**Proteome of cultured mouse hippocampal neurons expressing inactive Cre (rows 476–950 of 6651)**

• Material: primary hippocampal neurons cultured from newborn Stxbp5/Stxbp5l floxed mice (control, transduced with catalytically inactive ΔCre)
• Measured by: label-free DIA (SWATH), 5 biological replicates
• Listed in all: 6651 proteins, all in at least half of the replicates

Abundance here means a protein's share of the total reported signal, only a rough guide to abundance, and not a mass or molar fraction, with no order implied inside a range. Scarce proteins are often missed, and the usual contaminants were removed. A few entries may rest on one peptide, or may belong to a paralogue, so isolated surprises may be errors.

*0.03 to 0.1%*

| gene | protein |
| --- | --- |
| Aacs | Acetoacetyl-CoA synthetase |
| Abat | 4-aminobutyrate aminotransferase, mitochondrial |
| Acadm | Medium-chain specific acyl-CoA dehydrogenase, mitochondrial |
| Acp1 | Low molecular weight phosphotyrosine protein phosphatase |
| Acsf2 | Medium-chain acyl-CoA ligase ACSF2, mitochondrial |
| Acsl6 | Long-chain-fatty-acid--CoA ligase 6 |
| Actr3 | Actin-related protein 3 |
| Add2/Add1 | Beta-adducin |
| Add3 | Gamma-adducin |
| Adh5 | Alcohol dehydrogenase class-3 |
| Adk | Adenosine kinase |
| Ahcyl2/Ahcyl1 | Putative adenosylhomocysteinase 3 |
| Ahsa1 | Activator of 90 kDa heat shock protein ATPase homolog 1 |
| Ak3 | GTP:AMP phosphotransferase AK3, mitochondrial |
| Akr1a1 | Aldo-keto reductase family 1 member A1 |
| Akr1b1 | Aldo-keto reductase family 1 member B1 |
| Aldh2 | Aldehyde dehydrogenase, mitochondrial |
| Aldh6a1 | Methylmalonate-semialdehyde/malonate-semialdehyde dehydrogenase [acylating], mitochondrial |
| Anp32a | Acidic leucine-rich nuclear phosphoprotein 32 family member A |
| Anxa2 | Annexin A2 |
| Ap3b2 | AP-3 complex subunit beta-2 |
| Ap3d1 | AP-3 complex subunit delta-1 |
| Arf4 | ADP-ribosylation factor 4 |
| Arhgap1 | Rho GTPase-activating protein 1 |
| Arhgef11 | Rho guanine nucleotide exchange factor (GEF) 11 |
| Arl8b | ADP-ribosylation factor-like protein 8B |
| Arpc5l | Actin-related protein 2/3 complex subunit 5-like protein |
| Asrgl1 | Isoaspartyl peptidase/L-asparaginase |
| Ass1 | Argininosuccinate synthase |
| Atl1 | Atlastin-1 |
| Atp1b2 | Sodium/potassium-transporting ATPase subunit beta-2 |
| Atp2a2 | Sarcoplasmic/endoplasmic reticulum calcium ATPase 2 |
| Atp5f1d | ATP synthase F(1) complex subunit delta, mitochondrial |
| Atp5mf | ATP synthase F(0) complex subunit f, mitochondrial |
| Atp5pd | ATP synthase peripheral stalk subunit d, mitochondrial |
| Atp6v0a2/Atp6v0a1 | V-type proton ATPase 116 kDa subunit a 2 |
| Atp6v1d | V-type proton ATPase subunit D |
| Bdh1 | D-beta-hydroxybutyrate dehydrogenase, mitochondrial |
| Blmh | Bleomycin hydrolase |
| Cab39 | Calcium-binding protein 39 |
| Calu | Calumenin |
| Camkv | CaM kinase-like vesicle-associated protein |
| Cap1 | Adenylyl cyclase-associated protein 1 |
| Cd81 | CD81 antigen |
| Cdc42 | Cell division control protein 42 homolog |
| Cdipt | CDP-diacylglycerol--inositol 3-phosphatidyltransferase |
| Celf2 | CUGBP Elav-like family member 2 |
| Ckap4 | Cytoskeleton-associated protein 4 |
| Clic1 | Chloride intracellular channel protein 1 |
| Clu | Clusterin |
| Cndp2 | Cytosolic non-specific dipeptidase |
| Cnn2/Cnn3 | Calponin-2 |
| Cnn3 | Calponin-3 |
| Copb1 | Coatomer subunit beta |
| Copb2 | Coatomer subunit beta' |
| Crk | Adapter molecule crk |
| Crocc | Rootletin |
| Cxadr | Coxsackievirus and adenovirus receptor homolog |
| Cyc1 | Cytochrome c1, heme protein, mitochondrial |
| Cyfip2/Cyfip1 | Cytoplasmic FMR1-interacting protein 2 |
| Cyria/Cyrib | CYFIP-related Rac1 interactor A |
| Cyrib | CYFIP-related Rac1 interactor B |
| D1Pas1/Ddx4/Ddx3y/… | Putative ATP-dependent RNA helicase Pl10 |
| Dctn3 | Dynactin subunit 3 |
| Ddx39b | Spliceosome RNA helicase Ddx39b |
| Ddx3x | ATP-dependent RNA helicase DDX3X |
| Ddx5 | Probable ATP-dependent RNA helicase DDX5 |
| Ddx6 | Probable ATP-dependent RNA helicase DDX6 |
| Dhrs1 | Dehydrogenase/reductase SDR family member 1 |
| Dhx9 | ATP-dependent RNA helicase A |
| Dlat | Dihydrolipoyllysine-residue acetyltransferase component of pyruvate dehydrogenase complex, mitochondrial |
| Dld | Dihydrolipoyl dehydrogenase, mitochondrial |
| Dnajc6 | Auxilin |
| Dnttip2 | Deoxynucleotidyltransferase terminal-interacting protein 2 |
| Dync1i2 | Cytoplasmic dynein 1 intermediate chain 2 |
| Dync1li1 | Cytoplasmic dynein 1 light intermediate chain 1 |
| Eef1a2 | Elongation factor 1-alpha 2 |
| Ehd1 | EH domain-containing protein 1 |
| Ehd3 | EH domain-containing protein 3 |
| Eif2s1 | Eukaryotic translation initiation factor 2 subunit 1 |
| Eif2s3x/Eif2s3y | Eukaryotic translation initiation factor 2 subunit 3, X-linked |
| Eif3c | Eukaryotic translation initiation factor 3 subunit C |
| Eif3f | Eukaryotic translation initiation factor 3 subunit F |
| Eif4h | Eukaryotic translation initiation factor 4H |
| Elavl1 | ELAV-like protein 1 |
| Elavl3 | ELAV-like protein 3 |
| Eno2 | Gamma-enolase |
| Epdr1 | Mammalian ependymin-related protein 1 |
| Erc2/Erc1 | ERC protein 2 |
| Ergic1 | Endoplasmic reticulum-Golgi intermediate compartment protein 1 |
| Erlin2/Erlin1 | Erlin-2 |
| Etf1 | Eukaryotic peptide chain release factor subunit 1 |
| Etfb | Electron transfer flavoprotein subunit beta |
| Fabp3 | Fatty acid-binding protein, heart |
| Fads2 | Acyl-CoA 6-desaturase |
| Farsb | Phenylalanine--tRNA ligase beta subunit |
| Fermt2 | Fermitin family homolog 2 |
| Fhl1 | Four and a half LIM domains protein 1 |
| Fkbp2 | Peptidyl-prolyl cis-trans isomerase FKBP2 |
| Fkbp3 | Peptidyl-prolyl cis-trans isomerase FKBP3 |
| Flot1 | Flotillin-1 |
| Flot2 | Flotillin-2 |
| Gars1 | Glycine--tRNA ligase |
| Glod4 | Glyoxalase domain-containing protein 4 |
| Glrx3 | Glutaredoxin-3 |
| Gls | Glutaminase kidney isoform, mitochondrial |
| Gnai1/Gnai2/Gnao1/… | Guanine nucleotide-binding protein G(i) subunit alpha-1 |
| Gnaq | Guanine nucleotide-binding protein G(q) subunit alpha |
| Gnas | Guanine nucleotide-binding protein G(s) subunit alpha isoforms XLas |
| Gnb1/Gnb2 | Guanine nucleotide-binding protein G(I)/G(S)/G(T) subunit beta-1 |
| Gpd2 | Glycerol-3-phosphate dehydrogenase, mitochondrial |
| Gria1/Gria2 | Glutamate receptor 1 |
| Gsr | Glutathione reductase, mitochondrial |
| Hadh | Hydroxyacyl-coenzyme A dehydrogenase, mitochondrial |
| Hapln1 | Hyaluronan and proteoglycan link protein 1 |
| Hars1/Hars2 | Histidine--tRNA ligase, cytoplasmic |
| Hnrnph1/Hnrnph2 | Heterogeneous nuclear ribonucleoprotein H |
| Hnrnpl | Heterogeneous nuclear ribonucleoprotein L |
| Hp1bp3 | Heterochromatin protein 1-binding protein 3 |
| Hprt1 | Hypoxanthine-guanine phosphoribosyltransferase |
| Hsd17b10 | 3-hydroxyacyl-CoA dehydrogenase type-2 |
| Hsd17b12 | Very-long-chain 3-oxoacyl-CoA reductase |
| Hspa12a | Heat shock 70 kDa protein 12A |
| Hspa2 | Heat shock-related 70 kDa protein 2 |
| Hspa4l | Heat shock 70 kDa protein 4L |
| Hsph1 | Heat shock protein 105 kDa |
| Hyou1 | Hypoxia up-regulated protein 1 |
| Iars1 | Isoleucine--tRNA ligase, cytoplasmic |
| Idi1 | Isopentenyl-diphosphate Delta-isomerase 1 |
| Ilf2 | Interleukin enhancer-binding factor 2 |
| Immt | MICOS complex subunit Mic60 |
| Itgb1 | Integrin beta-1 |
| Itpa | Inosine triphosphate pyrophosphatase |
| Kars1 | Lysine--tRNA ligase |
| Kctd12 | BTB/POZ domain-containing protein KCTD12 |
| Kctd16/Kctd12 | BTB/POZ domain-containing protein KCTD16 |
| Khdrbs1/Khdrbs3/Khdrbs2 | KH domain-containing, RNA-binding, signal transduction-associated protein 1 |
| Khsrp | Far upstream element-binding protein 2 |
| Kif2a | Kinesin-like protein KIF2A |
| Kif5b | Kinesin-1 heavy chain |
| Klc1 | Kinesin light chain 1 |
| Lin7b/Lin7c/Lin7a | Protein lin-7 homolog B |
| Lin7c | Protein lin-7 homolog C |
| Lmnb1 | Lamin-B1 |
| Lrpprc | Leucine-rich PPR motif-containing protein, mitochondrial |
| Lrrc59 | Leucine-rich repeat-containing protein 59 |
| Lsamp | Limbic system-associated membrane protein |
| Macroh2a1 | Core histone macro-H2A.1 |
| Map1lc3b | Microtubule-associated protein 1 light chain 3 beta |
| Map4 | Microtubule-associated protein 4 |
| Map6 | Microtubule-associated protein 6 |
| Marcks | Myristoylated alanine-rich C-kinase substrate |
| Mcu | Calcium uniporter protein, mitochondrial |
| Me1 | NADP-dependent malic enzyme |
| Mfge8 | Lactadherin |
| Mtch2 | Mitochondrial carrier homolog 2 |
| Mtdh | Protein LYRIC |
| Mvd | Diphosphomevalonate decarboxylase |
| Myl12b/Myl9 | Myosin regulatory light chain 12B |
| Naca | Nascent polypeptide-associated complex subunit alpha, muscle-specific form |
| Nap1l1 | Nucleosome assembly protein 1-like 1 |
| Napb/Napa | Beta-soluble NSF attachment protein |
| Napg | Gamma-soluble NSF attachment protein |
| Nars1 | Asparagine--tRNA ligase, cytoplasmic |
| Naxe | NAD(P)H-hydrate epimerase |
| Nckap1 | Nck-associated protein 1 |
| Ndrg4 | Protein NDRG4 |
| Ndufa13 | NADH dehydrogenase [ubiquinone] 1 alpha subcomplex subunit 13 |
| Ndufb11 | NADH dehydrogenase [ubiquinone] 1 beta subcomplex subunit 11, mitochondrial |
| Ndufs2 | NADH dehydrogenase [ubiquinone] iron-sulfur protein 2, mitochondrial |
| Ndufs3 | NADH dehydrogenase [ubiquinone] iron-sulfur protein 3, mitochondrial |
| Necap1 | Adaptin ear-binding coat-associated protein 1 |
| Nes | Nestin |
| Nherf1 | Na(+)/H(+) exchange regulatory cofactor NHE-RF1 |
| Nln | Neurolysin, mitochondrial |
| Npm1 | Nucleophosmin |
| Nt5c3b | 7-methylguanosine phosphate-specific 5'-nucleotidase |
| Nudc | Nuclear migration protein nudC |
| Nutf2 | Nuclear transport factor 2 |
| Oat | Ornithine aminotransferase, mitochondrial |
| Ogdh | 2-oxoglutarate dehydrogenase complex component E1 |
| Pafah1b3 | Platelet-activating factor acetylhydrolase IB subunit alpha1 |
| Palm | Paralemmin-1 |
| Pals2/Mpp2 | Protein PALS2 |
| Pc | Pyruvate carboxylase, mitochondrial |
| Pcdh1 | Protocadherin 1 |
| Pdia4 | Protein disulfide-isomerase A4 |
| Pdlim5 | PDZ and LIM domain protein 5 |
| Pdxp | Chronophin |
| Pfkl/Pfkm/Pfkp | ATP-dependent 6-phosphofructokinase, liver type |
| Pfkm | ATP-dependent 6-phosphofructokinase, muscle type |
| Pfkp | ATP-dependent 6-phosphofructokinase, platelet type |
| Pgam1 | Phosphoglycerate mutase 1 |
| Pgam2/Pgam1 | Phosphoglycerate mutase 2 |
| Pgd | 6-phosphogluconate dehydrogenase, decarboxylating |
| Pgls | 6-phosphogluconolactonase |
| Plpp3 | Phospholipid phosphatase 3 |
| Ppp1ca/Ppp1cb/Ppp1cc | Serine/threonine-protein phosphatase PP1-alpha catalytic subunit |
| Ppp1r7 | Protein phosphatase 1 regulatory subunit 7 |
| Ppp2r2a/Ppp2r2c | Serine/threonine-protein phosphatase 2A 55 kDa regulatory subunit B alpha isoform |
| Ppp3r1 | Calcineurin subunit B type 1 |
| Prdx3 | Thioredoxin-dependent peroxide reductase, mitochondrial |
| Prkcg | Protein kinase C gamma type |
| Prmt8/Prmt1 | Protein arginine N-methyltransferase 8 |
| Psma1 | Proteasome subunit alpha type-1 |
| Psma5 | Proteasome subunit alpha type-5 |
| Psmb7 | Proteasome subunit beta type-7 |
| Psmc1 | 26S proteasome regulatory subunit 4 |
| Psmc2 | 26S proteasome regulatory subunit 7 |
| Psmc4 | 26S proteasome regulatory subunit 6B |
| Psmc5 | 26S proteasome regulatory subunit 8 |
| Psmd13 | 26S proteasome non-ATPase regulatory subunit 13 |
| Psmd14 | 26S proteasome non-ATPase regulatory subunit 14 |
| Psmd2 | 26S proteasome non-ATPase regulatory subunit 2 |
| Psmd3 | 26S proteasome non-ATPase regulatory subunit 3 |
| Psmd4 | 26S proteasome non-ATPase regulatory subunit 4 |
| Psmd6 | 26S proteasome non-ATPase regulatory subunit 6 |
| Psph | Phosphoserine phosphatase |
| Ptges3 | Prostaglandin E synthase 3 |
| Ptpa | Serine/threonine-protein phosphatase 2A activator |
| Pura | Transcriptional activator protein Pur-alpha |
| Purb/Pura/Purg | Transcriptional regulator protein Pur-beta |
| Rab18 | Ras-related protein Rab-18 |
| Rab33b | Ras-related protein Rab-33B |
| Rab3a | Ras-related protein Rab-3A |
| Rab6b | Ras-related protein Rab-6B |
| Rab8a/Rab10/Rab8b/… | Ras-related protein Rab-8A |
| Rad23a/Rad23b | UV excision repair protein RAD23 homolog A |
| Rad23b | UV excision repair protein RAD23 homolog B |
| Rap1gds1 | Rap1 GTPase-GDP dissociation stimulator 1 |
| Rbbp4/Rbbp7 | Histone-binding protein RBBP4 |
| Rbmxl1/Rbmx | RNA binding motif protein, X-linked-like-1 |
| Rhob | Rho-related GTP-binding protein RhoB |
| Rhoc/Rhoa | Rho-related GTP-binding protein RhoC |
| Rpl18a | Large ribosomal subunit protein eL20 |
| Rpl21 | Large ribosomal subunit protein eL21 |
| Rpl23 | Large ribosomal subunit protein uL14 |
| Rpl3 | Large ribosomal subunit protein uL3 |
| Rpn1 | Dolichyl-diphosphooligosaccharide--protein glycosyltransferase subunit 1 |
| Rpn2 | Dolichyl-diphosphooligosaccharide--protein glycosyltransferase subunit 2 |
| Rps11 | Small ribosomal subunit protein uS17 |
| Rps19 | Small ribosomal subunit protein eS19 |
| Rps20 | Small ribosomal subunit protein uS10 |
| Rps5 | Small ribosomal subunit protein uS7 |
| Rras/Rras2 | Ras-related protein R-Ras |
| Rtn3 | Reticulon-3 |
| Rufy1/Rufy2/Rufy3 | RUN and FYVE domain-containing protein 1 |
| Scrn1 | Secernin-1 |
| Sdha | Succinate dehydrogenase [ubiquinone] flavoprotein subunit, mitochondrial |
| Sec23a | Protein transport protein Sec23A |
| Sec61a1/Sec61a2 | Protein transport protein Sec61 subunit alpha isoform 1 |
| Septin11 | Septin-11 |
| Septin6 | Septin-6 |
| Septin8 | Septin-8 |
| Sfpq | Splicing factor, proline- and glutamine-rich |
| Sfxn1 | Sideroflexin-1 |
| Sgta | Small glutamine-rich tetratricopeptide repeat-containing protein alpha |
| Sh3bgrl | Adapter Sh3bgrl |
| Skp1 | S-phase kinase-associated protein 1 |
| Slc1a2 | Excitatory amino acid transporter 2 |
| Slc25a1 | Tricarboxylate transport protein, mitochondrial |
| Slc25a13 | Electrogenic aspartate/glutamate antiporter SLC25A13, mitochondrial |
| Slc4a4 | Electrogenic sodium bicarbonate cotransporter 1 |
| Slc6a1 | Sodium- and chloride-dependent GABA transporter 1 |
| Slc6a11 | Sodium- and chloride-dependent GABA transporter 3 |
| Slc8a1 | Sodium/calcium exchanger 1 |
| Smurf1 | E3 ubiquitin-protein ligase SMURF1 |
| Snd1 | Staphylococcal nuclease domain-containing protein 1 |
| Snrpd3 | Small nuclear ribonucleoprotein Sm D3 |
| Snx3 | Sorting nexin-3 |
| Sorbs2 | Sorbin and SH3 domain-containing protein 2 |
| Srsf7 | Serine/arginine-rich splicing factor 7 |
| Ssr1 | Translocon-associated protein subunit alpha |
| Ssr4 | Translocon-associated protein subunit delta |
| Stx1a | Syntaxin-1A |
| Sub1 | Activated RNA polymerase II transcriptional coactivator p15 |
| Suclg1 | Succinate--CoA ligase [ADP/GDP-forming] subunit alpha, mitochondrial |
| Syncrip | Heterogeneous nuclear ribonucleoprotein Q |
| Synj1 | Synaptojanin-1 |
| Tagln | Transgelin |
| Taldo1 | Transaldolase |
| Tardbp | TAR DNA-binding protein 43 |
| Tecr | Very-long-chain enoyl-CoA reductase |
| Tfg | PB1 domain-containing protein |
| Tmod2 | Tropomodulin-2 |
| Tmx4 | Thioredoxin-related transmembrane protein 4 |
| Trappc12 | Trafficking protein particle complex subunit 12 |
| Trappc3 | Trafficking protein particle complex subunit 3 |
| Tubal3 | Tubulin alpha chain-like 3 |
| Uchl4/Uchl3 | Ubiquitin carboxyl-terminal hydrolase isozyme L4 |
| Ugp2 | UTP--glucose-1-phosphate uridylyltransferase |
| Uqcrc2 | Cytochrome b-c1 complex subunit 2, mitochondrial |
| Uso1 | General vesicular transport factor p115 |
| Usp14 | Ubiquitin carboxyl-terminal hydrolase 14 |
| Vcl | Vinculin |
| Vps26b | Vacuolar protein sorting-associated protein 26B |
| Wars1 | Tryptophan--tRNA ligase, cytoplasmic |
| Yars1 | Tyrosine--tRNA ligase, cytoplasmic |
| Ykt6 | Synaptobrevin homolog YKT6 |

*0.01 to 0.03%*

| gene | name |
| --- | --- |
| Abi2/Abi1 | Abl interactor 2 |
| Acaa1b/Acaa1a | 3-ketoacyl-CoA thiolase B, peroxisomal |
| Acaa2 | 3-ketoacyl-CoA thiolase, mitochondrial |
| Acadsb | Short/branched chain specific acyl-CoA dehydrogenase, mitochondrial |
| Acadvl | Very long-chain specific acyl-CoA dehydrogenase, mitochondrial |
| Acot13 | Acyl-coenzyme A thioesterase 13 |
| Acsbg1 | Long-chain-fatty-acid--CoA ligase ACSBG1 |
| Agk | Acylglycerol kinase, mitochondrial |
| Ahcy | Adenosylhomocysteinase |
| Ak5 | Adenylate kinase isoenzyme 5 |
| Aldh7a1 | Alpha-aminoadipic semialdehyde dehydrogenase |
| Ank2 | Ankyrin-2 |
| Ank3/Ank2 | Ankyrin-3 |
| Ap1g1 | AP-1 complex subunit gamma-1 |
| Ap1m1 | AP-1 complex subunit mu-1 |
| Ap3m2/Ap3m1 | AP-3 complex subunit mu-2 |
| Ap3s1 | AP-3 complex subunit sigma-1 |
| Aprt | Adenine phosphoribosyltransferase |
| Arl6ip5 | PRA1 family protein 3 |
| Asns | Asparagine synthetase [glutamine-hydrolyzing] |
| Atxn10 | Ataxin-10 |
| Auh | Methylglutaconyl-CoA hydratase, mitochondrial |
| Bpnt1 | 3'(2'),5'-bisphosphate nucleotidase 1 |
| C1qbp | Complement component 1 Q subcomponent-binding protein, mitochondrial |
| Cald1 | Caldesmon 1 |
| Camk2g | Calcium/calmodulin-dependent protein kinase type II subunit gamma |
| Cat | Catalase |
| Cd200 | OX-2 membrane glycoprotein |
| Coasy | Bifunctional coenzyme A synthase |
| Cope | Coatomer subunit epsilon |
| Cox5b | Cytochrome c oxidase subunit 5B, mitochondrial |
| Cse1l | Exportin-2 |
| Csnk2a1 | Casein kinase II subunit alpha |
| Ctbp1/Ctbp2 | C-terminal-binding protein 1 |
| Ctnna1/Ctnna2 | Catenin alpha-1 |
| Ctnnb1 | Catenin beta-1 |
| Cyb5a | Cytochrome b5 |
| Dctn1 | Dynactin subunit 1 |
| Ddb1 | DNA damage-binding protein 1 |
| Decr1 | 2,4-dienoyl-CoA reductase [(3E)-enoyl-CoA-producing], mitochondrial |
| Dhcr7 | 7-dehydrocholesterol reductase |
| Dip2b | Disco-interacting protein 2 homolog B |
| Dnaja1 | DnaJ homolog subfamily A member 1 |
| Dnm3 | Dynamin-3 |
| Dnpep | Aspartyl aminopeptidase |
| Dph5 | Diphthine methyl ester synthase |
| Dpp3 | Dipeptidyl peptidase 3 |
| Dpp6 | A-type potassium channel modulatory protein DPP6 |
| Dync1li2 | Cytoplasmic dynein 1 light intermediate chain 2 |
| Efhd2 | EF-hand domain-containing protein D2 |
| Eif3j1/Eif3j2 | Eukaryotic translation initiation factor 3 subunit J-A |
| Eif4g3 | Eukaryotic translation initiation factor 4 gamma 3 |
| Eif5a/Eif5a2 | Eukaryotic translation initiation factor 5A-1 |
| Elavl2/Elavl3/Elavl4 | ELAV-like protein 2 |
| Elob | Elongin-B |
| Epb41l1 | Band 4.1-like protein 1 |
| Eprs1 | Bifunctional glutamate/proline--tRNA ligase |
| Fbxo2 | F-box only protein 2 |
| Fkbp4 | Peptidyl-prolyl cis-trans isomerase FKBP4 |
| Flna | Filamin-A |
| Flnb/Flna/Flnc | Filamin-B |
| Fubp1 | Far upstream element-binding protein 1 |
| Gad1 | Glutamate decarboxylase 1 |
| Gatd3 | Glutamine amidotransferase-like class 1 domain-containing protein 3, mitochondrial |
| Gclc | Glutamate--cysteine ligase catalytic subunit |
| Gdap1l1 | Ganglioside-induced differentiation-associated protein 1-like 1 |
| Gnai2 | Guanine nucleotide-binding protein G(i) subunit alpha-2 |
| Gpc1 | Glypican-1 |
| Gpd1l | Glycerol-3-phosphate dehydrogenase 1-like protein |
| Gps1 | COP9 signalosome complex subunit 1 |
| Gsto1 | Glutathione S-transferase omega-1 |
| H1-1 | Histone H1.1 |
| Hdhd2 | Haloacid dehalogenase-like hydrolase domain-containing protein 2 |
| Hmgb1 | High mobility group protein B1 |
| Hnrnpr | Heterogeneous nuclear ribonucleoprotein R |
| Hsd17b4 | Peroxisomal multifunctional enzyme type 2 |
| Impdh2 | Inosine-5'-monophosphate dehydrogenase 2 |
| Ipo5 | Importin-5 |
| Ipo7 | Importin-7 |
| Ivd | Isovaleryl-CoA dehydrogenase, mitochondrial |
| L1cam | Neural cell adhesion molecule L1 |
| Lamc1 | Laminin subunit gamma-1 |
| Maoa | Amine oxidase [flavin-containing] A |
| Map1s | Microtubule-associated protein 1S |
| Mgst3 | Glutathione S-transferase 3, mitochondrial |
| Mtcl2 | Microtubule cross-linking factor 2 |
| Myef2 | Myelin expression factor 2 |
| Myo5a | Unconventional myosin-Va |
| Naa30 | N-alpha-acetyltransferase 30 |
| Nap1l4 | Nucleosome assembly protein 1-like 4 |
| Napa | Alpha-soluble NSF attachment protein |
| Ncstn | Nicastrin |
| Ndufa10 | NADH dehydrogenase [ubiquinone] 1 alpha subcomplex subunit 10, mitochondrial |
| Ndufb5 | NADH dehydrogenase [ubiquinone] 1 beta subcomplex subunit 5, mitochondrial |
| Ndufv1 | NADH dehydrogenase [ubiquinone] flavoprotein 1, mitochondrial |
| Necab2 | N-terminal EF-hand calcium-binding protein 2 |
| Nipsnap1 | Protein NipSnap homolog 1 |
| Nono | Non-POU domain-containing octamer-binding protein |
| Nudt3 | Diphosphoinositol polyphosphate phosphohydrolase 1 |
| Oga | Protein O-GlcNAcase |
| Pacsin1 | Protein kinase C and casein kinase substrate in neurons protein 1 |
| Pafah1b1 | Platelet-activating factor acetylhydrolase IB subunit beta |
| Pak1/Pak3/Pak2 | Serine/threonine-protein kinase PAK 1 |
| Palld | Palladin |
| Pcyox1 | Prenylcysteine oxidase 1 |
| Pde1a | Dual specificity calcium/calmodulin-dependent 3',5'-cyclic nucleotide phosphodiesterase 1A |
| Pgm1 | Phosphoglucomutase-1 |
| Pgm2l1 | Glucose 1,6-bisphosphate synthase |
| Pitpna | Phosphatidylinositol transfer protein alpha isoform |
| Plbd2 | Putative phospholipase B-like 2 |
| Por | NADPH--cytochrome P450 reductase |
| Ppme1 | Protein phosphatase methylesterase 1 |
| Ppp2r5c | Serine/threonine-protein phosphatase 2A 56 kDa regulatory subunit gamma isoform |
| Praf2 | PRA1 family protein 2 |
| Prep | Prolyl endopeptidase |
| Prkacb | cAMP-dependent protein kinase catalytic subunit beta |
| Prkar2a/Prkar2b | cAMP-dependent protein kinase type II-alpha regulatory subunit |
| Prkcsh | Glucosidase 2 subunit beta |
| Prmt1 | Protein arginine N-methyltransferase 1 |
| Prxl2a | Peroxiredoxin-like 2A |
| Psd3 | PH and SEC7 domain-containing protein 3 |
| Psma2 | Proteasome subunit alpha type-2 |
| Psmc6 | 26S proteasome regulatory subunit 10B |
| Psmd1 | 26S proteasome non-ATPase regulatory subunit 1 |
| Psmd11 | 26S proteasome non-ATPase regulatory subunit 11 |
| Psmd5 | 26S proteasome non-ATPase regulatory subunit 5 |
| Psmd7 | 26S proteasome non-ATPase regulatory subunit 7 |
| Ptms | Parathymosin |
| Ptprs | Receptor-type tyrosine-protein phosphatase S |
| Rab22a/Rab31 | Ras-related protein Rab-22A |
| Rap1b | Ras-related protein Rap-1b |
| Rheb | GTP-binding protein Rheb |
| Rnh1 | Ribonuclease inhibitor |
| Rpl10l/Rpl10 | Large ribosomal subunit protein uL16-like |
| Rpl12 | Large ribosomal subunit protein uL11 |
| Rpl32 | Large ribosomal subunit protein eL32 |
| Rpl35a | Large ribosomal subunit protein eL33 |
| Rps15a | Small ribosomal subunit protein uS8 |
| Ruvbl1 | RuvB-like 1 |
| Sars1 | Serine--tRNA ligase, cytoplasmic |
| Scamp5 | Secretory carrier-associated membrane protein 5 |
| Scn3a/Scn2a/Scn9a/… | Sodium channel protein type 3 subunit alpha |
| Sfxn5 | Sideroflexin-5 |
| Sgip1 | SH3-containing GRB2-like protein 3-interacting protein 1 |
| Sh3gl2 | Endophilin-A1 |
| Shmt2 | Serine hydroxymethyltransferase, mitochondrial |
| Slc17a7 | Vesicular glutamate transporter 1 |
| Slc1a4 | Neutral amino acid transporter A |
| Slc25a18 | Mitochondrial glutamate carrier 2 |
| Slc6a6 | Sodium- and chloride-dependent taurine transporter |
| Smap1 | Stromal membrane-associated protein 1 |
| Sncb | Beta-synuclein |
| Snrpd1 | Small nuclear ribonucleoprotein Sm D1 |
| Snrpe | Small nuclear ribonucleoprotein E |
| Snx2/Snx1 | Sorting nexin-2 |
| Src/Fyn/Yes1 | Proto-oncogene tyrosine-protein kinase Src |
| Sri | Sorcin |
| Strap | Serine-threonine kinase receptor-associated protein |
| Stx7 | Syntaxin-7 |
| Sv2a | Synaptic vesicle glycoprotein 2A |
| Syt5 | Synaptotagmin-5 |
| Tars1 | Threonine--tRNA ligase 1, cytoplasmic |
| Thop1 | Thimet oligopeptidase |
| Tmed9 | Transmembrane emp24 domain-containing protein 9 |
| Tomm70 | Mitochondrial import receptor subunit TOM70 |
| Twf1 | Twinfilin-1 |
| U2af1 | Splicing factor U2AF 35 kDa subunit |
| U2af2 | Splicing factor U2AF 65 kDa subunit |
| Ube2d3/Ube2d2/Ube2d2b | Ubiquitin-conjugating enzyme E2 D3 |
| Ube2k | Ubiquitin-conjugating enzyme E2 K |
| Ube2m | NEDD8-conjugating enzyme Ubc12 |
| Vapb/Vapa | Vesicle-associated membrane protein-associated protein B |
| Vps26a | Vacuolar protein sorting-associated protein 26A |
| Vsnl1 | Visinin-like protein 1 |
| Wasf1 | Actin-binding protein WASF1 |
| Ypel5 | Protein yippee-like 5 |